Chlorophyll a-b binding protein, chloroplastic (Lhcb4*1) in Zea mays

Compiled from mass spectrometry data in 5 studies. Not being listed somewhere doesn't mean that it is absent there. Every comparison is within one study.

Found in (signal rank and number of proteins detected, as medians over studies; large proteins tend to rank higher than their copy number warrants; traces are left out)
- leaf  rank 37 of 1500 (3 studies, 11 to 110)
- leaf (Zea mays with Bipolaris maydis)  rank 160 of 680 (1 study)

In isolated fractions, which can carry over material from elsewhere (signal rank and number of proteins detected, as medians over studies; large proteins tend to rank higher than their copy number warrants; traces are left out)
- leaf, depleted of abundant proteins  rank 310 of 2100 (1 study)

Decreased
- leaves of popcorn maize seedlings of the osmotic-tolerant inbred line 1824-2 | PEG osmotic stress vs control in tolerant line | quantified only in Tolerant control (n=3)
- leaves of popcorn maize seedlings of the osmotic-sensitive inbred line 1877-3 | PEG osmotic stress vs control in sensitive line | 11x (n=3)